## Kinesin-associated protein 3 (Kifap3), Mus musculus [P70188]

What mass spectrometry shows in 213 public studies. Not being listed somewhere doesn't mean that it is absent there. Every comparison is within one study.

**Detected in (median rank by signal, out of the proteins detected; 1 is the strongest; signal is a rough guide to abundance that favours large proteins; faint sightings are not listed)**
IMG microglial cells | rank 700 of 8100 (1 study)
dorsal root ganglion | rank 1600 of 7900 (3 studies, 1600 to 3400)
round spermatids | rank 1600 of 6100 (2 studies, 1400 to 1800)
cortical neurons (Mus musculus with West Nile virus) | rank 1600 of 4800 (1 study)
hippocampal neurons | rank 2000 of 7300 (2 studies, 1900 to 2000)
primary neurons | rank 2200 of 9200 (1 study)
cortical neurons | rank 1600 of 4900 (7 studies, 1100 to 4200)
cultured hippocampal neurons | rank 1600 of 4400 (1 study)
sciatic nerve | rank 2100 of 6700 (4 studies, 1800 to 4000)
prefrontal cortex | rank 1900 of 5600 (4 studies, 1600 to 2400)
cortical cultures (Mus musculus with Human alphaherpesvirus 1) | rank 1700 of 4100 (1 study)
testis | rank 2100 of 5900 (7 studies, 1300 to 6700)
cortical cultures | rank 1800 of 4200 (1 study)
podocytes | rank 2400 of 7400 (1 study)
forebrain excitatory neurons | rank 2000 of 4700 (1 study)
olfactory bulb | rank 1800 of 3600 (3 studies, 1100 to 3100)
iKras PDAC cells | rank 2200 of 5100 (1 study)
embryo head | rank 2600 of 7400 (1 study)
MIN6 cells | rank 2800 of 8300 (1 study)
brain | rank 2400 of 5700 (32 studies, middle half 2200 to 2800)
hypothalamus | rank 2600 of 6700 (4 studies, 2100 to 3300)
mini-oocytes | rank 2500 of 6000 (1 study)
cortical astrocytes | rank 2700 of 6500 (1 study)
thalamus | rank 3100 of 8800 (1 study)
cortico-hippocampal neurons | rank 2100 of 3800 (1 study)
cerebral cortex | rank 2700 of 6600 (9 studies, middle half 2500 to 3100)
hippocampus | rank 2300 of 4800 (26 studies, middle half 1900 to 2700)
nucleus accumbens | rank 2500 of 5400 (1 study)
mixed forebrain culture | rank 2100 of 3300 (1 study)
cardiac outflow tract | rank 2800 of 6200 (1 study)
striatum | rank 2700 of 5700 (7 studies, 1700 to 3100)
midbrain | rank 2600 of 5100 (1 study)
cortex | rank 2400 of 4200 (1 study)
glomeruli | rank 3800 of 9700 (1 study)
dentate gyrus | rank 2700 of 4700 (1 study)
neural retina | rank 3200 of 6200 (2 studies, 2900 to 3400)
retina | rank 3300 of 6100 (5 studies, 1300 to 4600)
spinal cord neural stem cells | rank 3100 of 5400 (1 study)
C2C12 cells | rank 3300 of 6100 (2 studies, 3200 to 3500)
muscle stem cells | rank 3500 of 6900 (1 study)
ML-1 cells | rank 3600 of 7000 (1 study)
lung adenocarcinoma cells | rank 3200 of 5500 (1 study)
brainstem | rank 3100 of 5000 (2 studies, 2100 to 4000)
NSC-34 cells | rank 3500 of 6300 (1 study)
fibroblasts | rank 3900 of 7900 (1 study)
B16-F10 cells | rank 3800 of 7400 (1 study)
embryonic cerebral cortex | rank 3500 of 6200 (2 studies, 2800 to 4200)
cerebellum | rank 3600 of 6600 (5 studies, 3100 to 3900)
brain endothelial cells | rank 3900 of 7200 (1 study)
B16 cells | rank 3400 of 5600 (1 study)
lung fibroblasts | rank 3900 of 7100 (1 study)
preosteoclasts | rank 3500 of 5600 (1 study)
N9 microglia | rank 3700 of 6300 (1 study)
BV-2 cells | rank 4300 of 8100 (1 study)
LLC cells | rank 3600 of 5500 (1 study)
hepatoma cells | rank 4500 of 8600 (1 study)
ovary | rank 3800 of 5900 (1 study)
primary myoblasts | rank 3800 of 6000 (1 study)
visceral adipose tissue | rank 4600 of 8700 (1 study)
γδT17 cells | rank 3900 of 6100 (1 study)
cultured microglia | rank 4200 of 7000 (1 study)
neocortex | rank 3600 of 5100 (1 study)
tenocytes | rank 3900 of 6200 (1 study)
bone marrow-derived macrophages | rank 4000 of 6400 (4 studies, 2300 to 4400)
cancer-associated fibroblasts | rank 3700 of 5500 (1 study)
Neuro-2a cells | rank 4300 of 7200 (2 studies)
embryonic stem cells | rank 4300 of 7200 (2 studies, 3800 to 4800)
lung tumor | rank 3800 of 5500 (1 study)
neuroblastoma tumor | rank 4600 of 8200 (2 studies, 2400 to 6900)
kidney | rank 4500 of 7800 (4 studies, 4100 to 5100)
subcutaneous adipose tissue | rank 4800 of 8700 (1 study)
pancreas | rank 4500 of 7400 (2 studies, 4100 to 4800)
gonadal white adipocytes | rank 4500 of 7600 (1 study)
pancreatic islets | rank 4800 of 8400 (3 studies, 3800 to 5700)
brown adipose tissue | rank 4600 of 7900 (1 study)
spleen | rank 4300 of 6600 (1 study)
Hepa 1-6 cells | rank 4200 of 6100 (2 studies, 3100 to 5400)
spermatogonia | rank 4600 of 7300 (1 study)
thoracic aorta | rank 4900 of 7900 (1 study)
Th2 cells | rank 4700 of 7200 (1 study)
embryonic fibroblasts | rank 4600 of 6900 (9 studies, middle half 3900 to 4900)
immortalized bone marrow-derived macrophages | rank 4400 of 6300 (1 study)
forebrain | rank 4800 of 7600 (1 study)
peritoneal macrophages | rank 4600 of 6800 (1 study)
lung | rank 5000 of 7700 (6 studies, 2600 to 5700)
stomach | rank 5000 of 7700 (2 studies, 4500 to 5600)
spinal cord stem cell cultures | rank 5100 of 7700 (1 study)
spermatocytes | rank 4900 of 7000 (1 study)
thymus | rank 5200 of 8000 (1 study)
CD8+ T cells | rank 5200 of 7700 (2 studies, 5100 to 5300)

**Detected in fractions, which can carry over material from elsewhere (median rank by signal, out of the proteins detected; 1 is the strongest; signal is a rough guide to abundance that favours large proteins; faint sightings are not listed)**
cortical neuron neurites, neurites | rank 1300 of 4500 (1 study)
striatum, synaptosomes | rank 1900 of 7800 (1 study)
cortical neuron soma, soma | rank 1700 of 5800 (1 study)
cerebral cortex, synaptoneurosomes | rank 2200 of 8600 (1 study)
hippocampus, cytosol | rank 2200 of 7800 (1 study)
cerebral cortex, cytosol | rank 2300 of 8200 (1 study)

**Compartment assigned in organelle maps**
cytoplasm | liver

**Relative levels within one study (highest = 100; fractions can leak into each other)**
brain 100, kidney 38, liver 30
brain 100, spleen 46, lung 45, stomach 44, down to kidney 27
dorsal root ganglion 100, sciatic nerve 68, dorsal spinal cord 30, paw skin 12
fractions of neural stem cells: cytosol 100, whole 81, nucleus 32

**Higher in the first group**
B cells purified from lymph nodes of adult C57BL/6 mice; anti-IgM + IL-4 (40 h) vs naive: quantified only in IgM + IL-4 (n=3)
bone marrow-derived macrophages from mice; LPS (24 h) vs untreated, wild type: quantified only in WT LPS 24h (n=3)
in vitro activated cytotoxic T lymphocytes from mouse, maintained in IL-2; Usp30 knockout vs wild type, both restimulated with anti-CD3 for 4.5 h plus cycloheximide: 1.6× (n=4)
immortalized mouse embryonic fibroblasts; Lonp1 siRNA knockdown vs non-targeting siRNA, both in Clpp knockout cells: quantified only in CLPP KO + LONP1 KD (n=3)
kidney of 21-month-old male C57BL/6J mice; young plasma sEV injection vs PBS injection: 1.3× (n=4)
livers of adult female mice after 24 h fasting; hepatocyte Tsc1 knockout with RagA GTP vs wild type: 1.4× (n=4)
cytoplasmic fraction of livers from 3-month-old C57BL/6 mice; hepatocyte-specific Atg7 knockout vs control: 9.1×
neocortex lysate of CD-1 mice; E15.5 vs E14: 1.9× (n=3)
sorted male germ cells from mouse testis; zygotene vs leptotene spermatocytes: 2× (n=3)
sorted male germ cells from mouse testis; early pachytene vs zygotene spermatocytes: 2.3× (n=3)
in vitro polarised CD4+ T cells from spleen and lymph nodes of mice; pathogenic Th2 (TSLP + anti-GITR) vs classical Th2 polarisation, in HDAC1 knockout cells: 1.3× (n=4)

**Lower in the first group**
membrane fraction of bone marrow cells from INR leukemic mice cultured ex vivo; methyl beta-cyclodextrin (24 h) vs vehicle: 1.5× (n=3)
brain of C57BL/6J mice; 4 weeks vs 1 week of age: 1.6× (n=9)
C2C12 mouse myotubes; sorafenib vs DMSO: 1.7× (n=3)
primary CD4+ T cells from mice transduced with a Foxk1 vector vs primary CD4+ T cells from mice transduced with an empty vector; FOXK1 overexpression vs empty vector, both activated with CD3/CD28 for 48 h: 1.6× (n=4)
EpCAM+ colonic epithelial cells sorted from distal colon of C57BL/6 mice; CRM12 C. rodentium-attached cells (6 dpi) vs uninfected: 1.5× (n=3)
immortalized mouse embryonic fibroblasts; Clpp knockout vs control, both with non-targeting siRNA: quantified only in control (n=3)
liver of adult male mice; fast food-mimicking diet vs low-fat diet, both at 22 °C for 16 weeks: 1.7× (n=6)
mouse MBEC4 brain microvascular endothelial cells; low arginine vs normal arginine medium, both with GCN2iB: 1.7× (n=3)

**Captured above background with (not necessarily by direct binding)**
streptavidin pull-downs from L3-L5 dorsal root ganglia of adult mice fed biotin water; Advillin-Cre TurboID vs Cre-negative control, both given biotin water: quantified only in TurboID neurons (n=8)
Cplx4 peptide affinity purifications from detergent extracts of adult mouse retina; wild-type Cplx4 peptide pull-down vs SNARE-binding-deficient mutant Cplx4 peptide pull-down: quantified only in Cplx4 wild type (n=6, technical repeats)
pull-downs with biotinylated peptides from sciatic nerve axoplasm of mice; R3 peptide pull-down vs A3 control peptide pull-down: quantified only in R3 peptide (n=3)
pull-downs with biotinylated peptides from sciatic nerve axoplasm of mice; R4 peptide pull-down vs N4 control peptide pull-down: quantified only in R4 peptide (n=3)

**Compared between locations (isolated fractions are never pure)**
Mus musculus; brain capillary fraction vs whole brain lysate: 1.7× lower (n=4)
Mus musculus; isolated brain endothelial cells vs full brain tissue: 4.1× lower (n=4)
Mus musculus; dorsal spinal cord vs dorsal root ganglia: 3.3× lower (n=6)
Mus musculus; kidney vs brain: 2.7× lower (n=2)
Mus musculus; liver vs brain: 3.4× lower (n=2)
mouse neural stem cells; nucleus vs whole cell input: 2.4× lower (n=4)
mouse neural stem cells; nucleus vs cytosol: 3.2× lower (n=4)

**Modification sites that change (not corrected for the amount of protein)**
S60 phosphorylation (P70188): 3T3-L1 adipocytes differentiated in culture from fibroblasts; BCNU and auranofin (2 h) vs untreated, both without insulin: 2.5× higher (n=4)
S60 phosphorylation (P70188): mouse Ba/F3 pro-B cells expressing JAK2; JAK2 V617F vs wild-type JAK2, both untreated: quantified only in V617F untreated (n=4)
S60 phosphorylation (P70188): cultured hippocampal neurons from mouse embryos (DIV21); high KCl (56 mM, 5 min) vs low KCl (5.6 mM, 5 min): 1.7× higher (n=4)